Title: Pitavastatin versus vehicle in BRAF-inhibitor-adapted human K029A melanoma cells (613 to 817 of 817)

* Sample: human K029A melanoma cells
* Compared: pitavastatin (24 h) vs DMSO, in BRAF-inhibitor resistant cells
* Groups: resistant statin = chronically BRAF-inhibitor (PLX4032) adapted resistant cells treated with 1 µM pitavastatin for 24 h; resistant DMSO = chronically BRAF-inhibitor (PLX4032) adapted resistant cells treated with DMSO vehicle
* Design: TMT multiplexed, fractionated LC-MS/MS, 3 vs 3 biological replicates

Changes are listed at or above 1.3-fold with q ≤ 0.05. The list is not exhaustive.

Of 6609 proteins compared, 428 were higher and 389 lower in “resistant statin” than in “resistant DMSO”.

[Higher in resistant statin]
* Bromodomain adjacent to zinc finger domain protein 2B (BAZ2B) [Q9UIF8]  1.4×, 3/3 agree, q=0.003
* Phosphatidate phosphatase LPIN1 (LPIN1) [Q14693]  1.4×, 3/3 agree, q=0.0002
* Interferon regulatory factor 4 (IRF4) [Q15306]  1.4×, 3/3 agree, q=0.007
* DNA dC->dU-editing enzyme APOBEC-3F (APOBEC3F) [Q8IUX4]  1.4×, 3/3 agree, q=9e-06
* Aldo-keto reductase family 1 member C1 (AKR1C1) [Q04828]  1.4×, 3/3 agree, q=0.0002
* DNA polymerase subunit gamma-1 (POLG) [P54098]  1.4×, 3/3 agree, q=5e-06
* Laminin subunit gamma-1 (LAMC1) [P11047]  1.4×, 3/3 agree, q=4e-06
* Rho-related GTP-binding protein RhoC (RHOC) [P08134]  1.4×, 3/3 agree, q=2e-05
* Ceramide kinase (CERK) [Q8TCT0]  1.4×, 3/3 agree, q=0.001
* Prelamin-A/C (LMNA) [P02545]  1.4×, 3/3 agree, q=3e-05
* Copine-2 (CPNE2) [Q96FN4]  1.4×, 3/3 agree, q=0.002
* Protein GPR107 (GPR107) [Q5VW38]  1.4×, 3/3 agree, q=5e-06
* Lysosome-associated membrane glycoprotein 2 (LAMP2) [P13473]  1.4×, 3/3 agree, q=0.008
* High mobility group protein HMG-I/HMG-Y (HMGA1) [P17096]  1.4×, 3/3 agree, q=5e-06
* Transmembrane channel-like protein 6 (TMC6) [Q7Z403]  1.4×, 3/3 agree, q=0.01
* Endoplasmic reticulum lectin 1 (ERLEC1) [Q96DZ1]  1.4×, 3/3 agree, q=1e-05
* CD63 antigen (CD63) [P08962]  1.4×, 3/3 agree, q=0.0003
* Protein disulfide isomerase CRELD1 (CRELD1) [Q96HD1]  1.4×, 3/3 agree, q=0.0003
* Calretinin (CALB2) [P22676]  1.4×, 3/3 agree, q=5e-06
* Extended synaptotagmin-1 (ESYT1) [Q9BSJ8]  1.4×, 3/3 agree, q=5e-06
* Melanoma-associated antigen D1 (MAGED1) [Q9Y5V3]  1.4×, 3/3 agree, q=4e-06
* Protein unc-13 homolog B (UNC13B) [A0A1B0GUS7]  1.4×, 3/3 agree, q=0.008
* Mast/stem cell growth factor receptor Kit (KIT) [P10721]  1.4×, 3/3 agree, q=0.003
* Peptidyl-prolyl cis-trans isomerase FKBP9 (FKBP9) [O95302]  1.4×, 3/3 agree, q=4e-06
* CD276 antigen (CD276) [Q5ZPR3]  1.4×, 3/3 agree, q=5e-05
* Zinc finger CCHC domain-containing protein 24 (ZCCHC24) [Q8N2G6]  1.4×, 3/3 agree, q=0.001
* Synaptotagmin-like protein 2 (SYTL2) [A0A0U1RR07]  1.3×, 3/3 agree, q=3e-05
* Iron-responsive element-binding protein 2 (IREB2) [P48200]  1.3×, 3/3 agree, q=6e-06
* Exonuclease 3'-5' domain-containing protein 2 (EXD2) [Q9NVH0]  1.3×, 3/3 agree, q=0.0003
* Chondroitin sulfate synthase 2 (CHPF) [Q8IZ52]  1.3×, 3/3 agree, q=7e-05
* Disks large-associated protein 4 (DLGAP4) [Q9Y2H0]  1.3×, 3/3 agree, q=6e-06
* Volume-regulated anion channel subunit LRRC8A (LRRC8A) [Q8IWT6]  1.3×, 3/3 agree, q=1e-05
* LysM and putative peptidoglycan-binding domain-containing protein 3 (LYSMD3) [Q7Z3D4]  1.3×, 3/3 agree, q=0.006
* Membrane-associated phosphatidylinositol transfer protein 1 (PITPNM1) [O00562]  1.3×, 3/3 agree, q=0.0009
* Melanoma-associated antigen D2 (MAGED2) [Q9UNF1]  1.3×, 3/3 agree, q=6e-06
* Alpha-adducin (ADD1) [P35611]  1.3×, 3/3 agree, q=7e-06
* Carbohydrate sulfotransferase 12 (CHST12) [Q9NRB3]  1.3×, 3/3 agree, q=0.007
* Plexin-B2 (PLXNB2) [O15031]  1.3×, 3/3 agree, q=7e-06
* Attractin (ATRN) [O75882]  1.3×, 3/3 agree, q=0.002
* Peroxisomal bifunctional enzyme (EHHADH) [Q08426]  1.3×, 3/3 agree, q=6e-06
* Selenoprotein S (SELENOS) [E9PN30]  1.3×, 3/3 agree, q=1e-05
* Patatin-like phospholipase domain-containing protein 6 (PNPLA6) [Q8IY17]  1.3×, 3/3 agree, q=6e-06
* Ras GTPase-activating protein 1 (RASA1) [P20936]  1.3×, 3/3 agree, q=7e-06
* NHS-like protein 1 (NHSL1) [Q5SYE7]  1.3×, 3/3 agree, q=5e-06
* Propionyl-CoA carboxylase alpha chain, mitochondrial (PCCA) [P05165]  1.3×, 3/3 agree, q=5e-05
* Protein S100-A4 (S100A4) [P26447]  1.3×, 3/3 agree, q=7e-06
* Ankyrin-2 (ANK2) [Q01484]  1.3×, 3/3 agree, q=0.0003
* Reticulocalbin-1 (RCN1) [Q15293]  1.3×, 3/3 agree, q=5e-05
* Lysophosphatidylcholine acyltransferase 1 (LPCAT1) [Q8NF37]  1.3×, 3/3 agree, q=6e-06
* Calcineurin B homologous protein 1 (CHP1) [Q99653]  1.3×, 3/3 agree, q=8e-05
* Cryptochrome-1 (CRY1) [Q16526]  1.3×, 3/3 agree, q=0.0001
* Non-lysosomal glucosylceramidase (GBA2) [Q9HCG7]  1.3×, 3/3 agree, q=0.0009
* GH3 domain-containing protein (GHDC) [Q8N2G8]  1.3×, 3/3 agree, q=0.0002
* Apoptotic protease-activating factor 1 (APAF1) [O14727]  1.3×, 3/3 agree, q=1e-05
* Stimulator of interferon genes protein (STING1) [Q86WV6]  1.3×, 3/3 agree, q=0.0001
* Tapasin (TAPBP) [A0A0A0MSV9]  1.3×, 3/3 agree, q=0.001
* 2-oxoisovalerate dehydrogenase subunit alpha (F5H5P2)  1.3×, 3/3 agree, q=0.0001
* Cullin-7 (CUL7) [Q14999]  1.3×, 3/3 agree, q=9e-05
* Zinc finger FYVE domain-containing protein 1 (ZFYVE1) [G3V5N8]  1.3×, 3/3 agree, q=6e-06
* Frizzled-6 (FZD6) [O60353]  1.3×, 3/3 agree, q=0.005
* Long-chain fatty acid transport protein 4 (SLC27A4) [Q6P1M0]  1.3×, 3/3 agree, q=7e-06
* 5'-nucleotidase domain-containing protein 2 (NT5DC2) [Q9H857]  1.3×, 3/3 agree, q=9e-06
* Zinc transporter ZIP6 (SLC39A6) [Q13433]  1.3×, 3/3 agree, q=0.003
* Fermitin family homolog 1 (FERMT1) [Q9BQL6]  1.3×, 3/3 agree, q=9e-06
* Ataxin-3 (ATXN3) [F5H211]  1.3×, 3/3 agree, q=0.002
* ATP-binding cassette sub-family B member 6 (ABCB6) [Q9NP58]  1.3×, 3/3 agree, q=0.002
* Protein-L-isoaspartate O-methyltransferase domain-containing protein 1 (PCMTD1) [Q96MG8]  1.3×, 3/3 agree, q=0.007
* Dual specificity testis-specific protein kinase 2 (TESK2) [Q96S53]  1.3×, 3/3 agree, q=0.03
* Cell surface hyaluronidase CEMIP2 (CEMIP2) [Q9UHN6]  1.3×, 3/3 agree, q=9e-06
* Tafazzin (TAFAZZIN) [Q16635]  1.3×, 3/3 agree, q=0.001
* Serine incorporator 1 (SERINC1) [Q9NRX5]  1.3×, 3/3 agree, q=0.003
* RB1-inducible coiled-coil protein 1 (RB1CC1) [Q8TDY2]  1.3×, 3/3 agree, q=1e-05
* Pyrroline-5-carboxylate reductase 1, mitochondrial (PYCR1) [P32322]  1.3×, 3/3 agree, q=1e-05
* Protein TMEPAI (PMEPA1) [Q969W9]  1.3×, 3/3 agree, q=0.006
* Phospholipid-transporting ATPase IF (ATP11B) [Q9Y2G3]  1.3×, 3/3 agree, q=4e-05
* Reticulophagy regulator 2 (RETREG2) [Q8NC44]  1.3×, 3/3 agree, q=1e-05
* Palmitoyltransferase ZDHHC2 (ZDHHC2) [Q9UIJ5]  1.3×, 3/3 agree, q=7e-05
* C-type mannose receptor 2 (MRC2) [Q9UBG0]  1.3×, 3/3 agree, q=0.0001
* Semaphorin-7A (SEMA7A) [O75326]  1.3×, 3/3 agree, q=0.0003
* Optineurin (OPTN) [Q96CV9]  1.3×, 3/3 agree, q=9e-06
* Dystrobrevin beta (DTNB) [O60941]  1.3×, 3/3 agree, q=0.0007
* WD repeat domain phosphoinositide-interacting protein 1 (WIPI1) [Q5MNZ9]  1.3×, 3/3 agree, q=0.005
* 39S ribosomal protein L4, mitochondrial (MRPL4) [X6RAY8]  1.3×, 3/3 agree, q=5e-06
* Thiosulfate sulfurtransferase (TST) [Q16762]  1.3×, 3/3 agree, q=0.0006
* Protein transport protein Sec23A (SEC23A) [Q15436]  1.3×, 3/3 agree, q=1e-05
* Rab GTPase-binding effector protein 2 (RABEP2) [Q9H5N1]  1.3×, 3/3 agree, q=1e-05
* Long-chain fatty acid transport protein 1 (SLC27A1) [Q6PCB7]  1.3×, 3/3 agree, q=0.0008
* Guided entry of tail-anchored proteins factor CAMLG (CAMLG) [P49069]  1.3×, 3/3 agree, q=4e-05
* Protein sel-1 homolog 1 (SEL1L) [Q9UBV2]  1.3×, 3/3 agree, q=1e-05
* Aryl hydrocarbon receptor nuclear translocator (ARNT) [P27540]  1.3×, 3/3 agree, q=0.003
* Serine/threonine-protein kinase TAO2 (TAOK2) [Q9UL54]  1.3×, 3/3 agree, q=0.0003
* Plasma membrane calcium-transporting ATPase 1 (ATP2B1) [P20020]  1.3×, 3/3 agree, q=1e-05
* Ceramide glucosyltransferase (UGCG) [Q16739]  1.3×, 3/3 agree, q=7e-05
* Hydroxymethylglutaryl-CoA lyase, mitochondrial (HMGCL) [P35914]  1.3×, 3/3 agree, q=0.0002
* RELT-like protein 1 (RELL1) [Q8IUW5]  1.3×, 3/3 agree, q=8e-05
* Solute carrier family 2, facilitated glucose transporter member 3 (SLC2A3) [P11169]  1.3×, 3/3 agree, q=0.0002
* Guanine nucleotide-binding protein subunit beta-4 (GNB4) [Q9HAV0]  1.3×, 3/3 agree, q=1e-05
* UDP-sugar transporter protein SLC35A5 (SLC35A5) [Q9BS91]  1.3×, 3/3 agree, q=0.001
* Protoporphyrinogen oxidase (PPOX) [P50336]  1.3×, 3/3 agree, q=0.0002
* Tetraspanin (TSPAN9) [B5MD23]  1.3×, 3/3 agree, q=0.001
* Adhesion G-protein coupled receptor G1 (ADGRG1) [Q9Y653]  1.3×, 3/3 agree, q=7e-06
* Melanocyte protein PMEL (PMEL) [P40967]  1.3×, 3/3 agree, q=0.02
* Protein yippee-like 5 (YPEL5) [P62699]  1.3×, 3/3 agree, q=2e-05
* BSD domain-containing protein 1 (BSDC1) [Q9NW68]  1.3×, 3/3 agree, q=1e-05
* DUF3456 domain-containing protein (F8W031)  1.3×, 3/3 agree, q=0.0003
* Band 4.1-like protein 3 (EPB41L3) [Q9Y2J2]  1.3×, 3/3 agree, q=0.02
* Adenylate cyclase type 9 (ADCY9) [O60503]  1.3×, 3/3 agree, q=0.0005
* HLA class I histocompatibility antigen, A alpha chain (HLA-A) [P04439]  1.3×, 3/3 agree, q=1e-05
* Aminopeptidase N (ANPEP) [P15144]  1.3×, 3/3 agree, q=1e-05
* Protein transport protein Sec24D (SEC24D) [O94855]  1.3×, 3/3 agree, q=3e-05
* ER degradation-enhancing alpha-mannosidase-like protein 3 (EDEM3) [Q9BZQ6]  1.3×, 3/3 agree, q=6e-05
* Low-density lipoprotein receptor-related protein 8 (LRP8) [Q14114]  1.3×, 3/3 agree, q=7e-06
* Phosphoprotein associated with glycosphingolipid-enriched microdomains 1 (PAG1) [Q9NWQ8]  1.3×, 3/3 agree, q=0.0001
* Copper-transporting ATPase 1 (ATP7A) [Q04656]  1.3×, 3/3 agree, q=0.0002
* UDP-glucose 6-dehydrogenase (UGDH) [O60701]  1.3×, 3/3 agree, q=1e-05
* Methylcrotonoyl-CoA carboxylase subunit alpha, mitochondrial (MCCC1) [Q96RQ3]  1.3×, 3/3 agree, q=1e-05
* Beta-1,4-galactosyltransferase 7 (B4GALT7) [Q9UBV7]  1.3×, 3/3 agree, q=0.006
* Calcium-responsive transactivator (SS18L1) [O75177]  1.3×, 3/3 agree, q=0.03
* Galectin-1 (LGALS1) [P09382]  1.3×, 3/3 agree, q=7e-06
* Armadillo repeat-containing X-linked protein 3 (ARMCX3) [Q9UH62]  1.3×, 3/3 agree, q=9e-06
* Thrombospondin-1 (THBS1) [P07996]  1.3×, 3/3 agree, q=1e-05
* Receptor-type tyrosine-protein phosphatase S (PTPRS) [Q13332]  1.3×, 3/3 agree, q=0.0002

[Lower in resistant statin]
* WW domain-binding protein 2 (WBP2) [Q969T9]  1.3×, 3/3 agree, q=3e-05
* U6 snRNA (guanine-N(2))-methyltransferase THUMPD2 (THUMPD2) [Q9BTF0]  1.3×, 3/3 agree, q=0.003
* AN1-type zinc finger protein 5 (ZFAND5) [O76080]  1.3×, 3/3 agree, q=6e-06
* Cilia- and flagella-associated protein 298 (CFAP298) [P57076]  1.3×, 3/3 agree, q=7e-06
* Protein phosphatase 1 regulatory subunit 12A (PPP1R12A) [O14974]  1.3×, 3/3 agree, q=7e-06
* S-adenosylmethionine synthase isoform type-2 (MAT2A) [P31153]  1.3×, 3/3 agree, q=6e-06
* Zinc finger CCCH domain-containing protein 8 (ZC3H8) [A0A0C4DGZ1]  1.3×, 3/3 agree, q=1e-05
* Zinc finger and BTB domain-containing protein 24 (ZBTB24) [O43167]  1.3×, 3/3 agree, q=0.001
* Methionine synthase reductase (MTRR) [Q9UBK8]  1.3×, 3/3 agree, q=0.0002
* Plasminogen activator inhibitor 2 (SERPINB2) [P05120]  1.3×, 3/3 agree, q=6e-06
* Adenine nucleotide translocase lysine N-methyltransferase (ANTKMT) [Q9BQD7]  1.3×, 3/3 agree, q=0.0002
* Homologous recombination OB-fold protein (HROB) [Q8N3J3]  1.3×, 3/3 agree, q=0.0001
* WD repeat-containing protein WRAP73 (WRAP73) [Q9P2S5]  1.3×, 3/3 agree, q=0.002
* StAR-related lipid transfer protein 7, mitochondrial (STARD7) [Q9NQZ5]  1.3×, 3/3 agree, q=0.002
* H/ACA ribonucleoprotein complex non-core subunit NAF1 (NAF1) [Q96HR8]  1.3×, 3/3 agree, q=6e-05
* Breast cancer anti-estrogen resistance protein 3 (BCAR3) [O75815]  1.3×, 3/3 agree, q=7e-06
* Ribosome production factor 1 (RPF1) [Q9H9Y2]  1.3×, 3/3 agree, q=8e-06
* Box C/D snoRNA protein 1 (ZNHIT6) [Q9NWK9]  1.3×, 3/3 agree, q=8e-06
* Folliculin (FLCN) [Q8NFG4]  1.3×, 3/3 agree, q=0.001
* Rho GTPase-activating protein SYDE1 (SYDE1) [Q6ZW31]  1.3×, 3/3 agree, q=0.0003
* Tight junction-associated protein 1 (TJAP1) [Q5JTD0]  1.3×, 3/3 agree, q=0.003
* Trafficking protein particle complex subunit 4 (TRAPPC4) [Q9Y296]  1.3×, 3/3 agree, q=8e-06
* L-aminoadipate-semialdehyde dehydrogenase-phosphopantetheinyl transferase (AASDHPPT) [Q9NRN7]  1.3×, 3/3 agree, q=8e-06
* HAUS augmin-like complex subunit 4 (HAUS4) [Q9H6D7]  1.3×, 3/3 agree, q=2e-05
* RecQ-like DNA helicase BLM (BLM) [P54132]  1.3×, 3/3 agree, q=0.0008
* Cleavage stimulation factor subunit 2 (CSTF2) [E7EWR4]  1.3×, 3/3 agree, q=8e-06
* 60S ribosomal protein L22-like 1 (RPL22L1) [H0Y8C2]  1.3×, 3/3 agree, q=0.0002
* ORM1-like protein 2 (ORMDL2) [Q53FV1]  1.3×, 3/3 agree, q=0.0003
* Cytoskeleton-associated protein 2-like (CKAP2L) [Q8IYA6]  1.3×, 3/3 agree, q=1e-05
* Kinetochore protein Spc24 (SPC24) [Q8NBT2]  1.3×, 3/3 agree, q=9e-06
* Multifunctional methyltransferase subunit TRM112-like protein (TRMT112) [Q9UI30]  1.3×, 3/3 agree, q=3e-05
* Adrenocortical dysplasia protein homolog (ACD) [Q96AP0]  1.3×, 3/3 agree, q=0.0003
* Centrosomal protein of 78 kDa (CEP78) [A0A2R8Y7A4]  1.3×, 3/3 agree, q=0.0008
* Ubiquitin carboxyl-terminal hydrolase 22 (USP22) [Q9UPT9]  1.3×, 3/3 agree, q=8e-06
* Protein FAM204A (FAM204A) [Q9H8W3]  1.3×, 3/3 agree, q=0.0004
* DIS3-like exonuclease 1 (DIS3L) [Q8TF46]  1.3×, 3/3 agree, q=3e-05
* DNA replication complex GINS protein PSF3 (GINS3) [Q9BRX5]  1.3×, 3/3 agree, q=9e-06
* Tyrosyl-DNA phosphodiesterase 2 (TDP2) [O95551]  1.3×, 3/3 agree, q=0.003
* BEN domain-containing protein 3 (BEND3) [Q5T5X7]  1.3×, 3/3 agree, q=0.0002
* Survival motor neuron protein (SMN1) [E7EQZ4]  1.3×, 3/3 agree, q=0.0009
* Gamma-taxilin (TXLNG) [Q9NUQ3]  1.3×, 3/3 agree, q=1e-05
* Cyclic AMP-dependent transcription factor ATF-1 (ATF1) [P18846]  1.3×, 3/3 agree, q=0.0002
* Interferon-related developmental regulator 2 (IFRD2) [Q12894]  1.3×, 3/3 agree, q=7e-06
* Hydroxymethylglutaryl-CoA synthase, cytoplasmic (HMGCS1) [Q01581]  1.3×, 3/3 agree, q=5e-06
* COUP transcription factor 1 (NR2F1) [P10589]  1.3×, 3/3 agree, q=7e-05
* Sequestosome-1 (SQSTM1) [Q13501]  1.3×, 3/3 agree, q=8e-06
* Choline kinase alpha (CHKA) [P35790]  1.3×, 3/3 agree, q=0.0001
* G patch domain-containing protein 4 (GPATCH4) [Q5T3I0]  1.3×, 3/3 agree, q=3e-05
* Kinesin-like protein KIF15 (KIF15) [Q9NS87]  1.3×, 3/3 agree, q=1e-05
* OTU domain-containing protein 5 (OTUD5) [Q96G74]  1.3×, 3/3 agree, q=1e-05
* CDGSH iron-sulfur domain-containing protein 1 (CISD1) [Q9NZ45]  1.3×, 3/3 agree, q=3e-05
* Methylmalonic aciduria and homocystinuria type D protein, mitochondrial (MMADHC) [F8WEC0]  1.3×, 3/3 agree, q=0.001
* Retrotransposon-like protein 1 (RTL1) [A6NKG5]  1.3×, 3/3 agree, q=7e-06
* Ubiquitin-related modifier 1 (URM1) [Q9BTM9]  1.3×, 3/3 agree, q=0.002
* Proline and serine-rich protein 2 (PROSER2) [Q86WR7]  1.3×, 3/3 agree, q=0.0008
* Centrosomal protein of 41 kDa (CEP41) [Q9BYV8]  1.3×, 3/3 agree, q=2e-05
* Biorientation of chromosomes in cell division protein 1 (BOD1) [Q96IK1]  1.3×, 3/3 agree, q=0.0004
* Centrosome and spindle pole-associated protein 1 (CSPP1) [Q1MSJ5]  1.3×, 3/3 agree, q=0.0008
* Ran GTPase-activating protein 1 (RANGAP1) [P46060]  1.3×, 3/3 agree, q=1e-05
* UDP-N-acetylhexosamine pyrophosphorylase (UAP1) [Q16222]  1.3×, 3/3 agree, q=1e-05
* Checkpoint protein HUS1 (HUS1) [O60921]  1.3×, 3/3 agree, q=0.0004
* DNA polymerase alpha subunit B (POLA2) [Q14181]  1.3×, 3/3 agree, q=3e-05
* Palladin (PALLD) [Q8WX93]  1.3×, 3/3 agree, q=0.002
* Cdc42 effector protein 3 (CDC42EP3) [Q9UKI2]  1.3×, 3/3 agree, q=0.0006
* GPN-loop GTPase 1 (GPN1) [Q9HCN4]  1.3×, 3/3 agree, q=7e-05
* Zinc finger protein 724 (ZNF724) [A8MTY0]  1.3×, 3/3 agree, q=0.003
* ATP-binding cassette sub-family F member 2 (ABCF2) [Q9UG63]  1.3×, 3/3 agree, q=1e-05
* Methyltransferase-like protein 5 (METTL5) [B8ZZC8]  1.3×, 3/3 agree, q=0.003
* ATR-interacting protein (ATRIP) [Q8WXE1]  1.3×, 3/3 agree, q=1e-05
* 2'-5'-oligoadenylate synthase 1 (OAS1) [P00973]  1.3×, 3/3 agree, q=0.002
* Thioredoxin domain-containing protein 9 (TXNDC9) [O14530]  1.3×, 3/3 agree, q=1e-05
* Protein KTI12 homolog (KTI12) [Q96EK9]  1.3×, 3/3 agree, q=2e-05
* Protein HGH1 homolog (HGH1) [Q9BTY7]  1.3×, 3/3 agree, q=1e-05
* 60S ribosomal protein L18 (RPL18) [J3QQ67]  1.3×, 3/3 agree, q=1e-05
* Trimethylguanosine synthase (TGS1) [Q96RS0]  1.3×, 3/3 agree, q=8e-06
* Signal-induced proliferation-associated 1-like protein 3 (SIPA1L3) [O60292]  1.3×, 3/3 agree, q=9e-05
* Golgi-associated PDZ and coiled-coil motif-containing protein (GOPC) [Q9HD26]  1.3×, 3/3 agree, q=1e-05
* Dynamin-binding protein (DNMBP) [Q6XZF7]  1.3×, 3/3 agree, q=1e-05
* Leucine-rich repeat-containing protein 20 (LRRC20) [Q8TCA0]  1.3×, 3/3 agree, q=4e-05
* Cytochrome c oxidase subunit 4 isoform 1, mitochondrial (COX4I1) [P13073]  1.3×, 3/3 agree, q=1e-05
* Tetratricopeptide repeat protein 4 (TTC4) [O95801]  1.3×, 3/3 agree, q=8e-05
* BCL-6 corepressor (BCOR) [Q6W2J9]  1.3×, 3/3 agree, q=0.0001
* Rho guanine nucleotide exchange factor 39 (ARHGEF39) [Q8N4T4]  1.3×, 3/3 agree, q=0.005